Interaction partners of platform-motif mutant versus unmodified GFP-tagged TPLATE in Arabidopsis thaliana seedlings

TPLATE is a core subunit of the plant TPLATE complex (TPC), an octameric adaptor for clathrin-mediated endocytosis. GFP-tagged TPLATE carrying substitutions in its platform motif (PFM) was immunoprecipitated from 4-day-old seedlings and compared with pull-downs of the unmodified TPLATE-GFP. The comparison shows how the motif change alters which proteins co-purify with the bait.

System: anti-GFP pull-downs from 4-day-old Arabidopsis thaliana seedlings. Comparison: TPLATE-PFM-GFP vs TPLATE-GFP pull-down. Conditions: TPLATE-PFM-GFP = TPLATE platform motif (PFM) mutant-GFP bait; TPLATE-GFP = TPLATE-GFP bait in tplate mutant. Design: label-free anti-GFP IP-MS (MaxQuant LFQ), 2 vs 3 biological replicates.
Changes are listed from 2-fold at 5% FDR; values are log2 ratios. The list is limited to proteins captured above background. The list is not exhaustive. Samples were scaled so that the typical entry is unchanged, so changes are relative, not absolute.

Of 253 proteins tested, none was higher and 19 lower in “TPLATE-PFM-GFP” than in “TPLATE-GFP”.

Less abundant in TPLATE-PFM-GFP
id	description	log2_fold_change	replicates_agreeing	q
AT3G50590.2	Transducin/WD40 repeat-like superfamily protein	-14.6	2/2	7e-06
AT2G07360	SH3 domain-containing protein	-9.2	2/2	0.02
At5g57460	muniscin carboxy-terminal mu-like domain protein	-8.3	2/2	0.0002
DRP1E	Phragmoplastin DRP1E	-6.6	2/2	0.001
DRP1A	Phragmoplastin DRP1A	-5.5	2/2	0.004
DRP1C	Phragmoplastin DRP1C	-5.5	2/2	0.0009
RPL15B/RPL15A	Large ribosomal subunit protein eL15y	-4.3	2/2	0.01
TPLATE	Protein TPLATE	-4.1	2/2	0.04
RPS2B/RPS2A	Small ribosomal subunit protein uS5y/uS5u/uS5v	-3.7	2/2	0.01
RH3	DEAD-box ATP-dependent RNA helicase 3, chloroplastic	-3.3	2/2	0.01
rpl16	Large ribosomal subunit protein uL16c	-3.0	2/2	0.01
RPL7C	Large ribosomal subunit protein uL30x	-2.8	2/2	0.01
rps2	Small ribosomal subunit protein uS2c	-2.7	2/2	0.02
RPL18AB/RPL18AD/RPL18A1/…	Large ribosomal subunit protein eL20y	-2.6	2/2	0.03
BAG7	BAG family molecular chaperone regulator 7	-2.6	2/2	0.02
RPS9B	Small ribosomal subunit protein uS4z	-2.4	2/2	0.04
CAS	Calcium sensing receptor, chloroplastic	-2.4	2/2	0.02
RPS2C	Small ribosomal subunit protein uS5x	-2.3	2/2	0.02
rps11	Small ribosomal subunit protein uS11c	-2.1	2/2	0.03

The TPC subunits TWD40-1, TASH3 and TML, along with the dynamin-related proteins DRP1A, DRP1C and DRP1E, are reduced with the mutant bait. The bait itself was recovered about 17-fold less, so part of the reduction reflects less bait. However, the strongest losses far exceed that difference.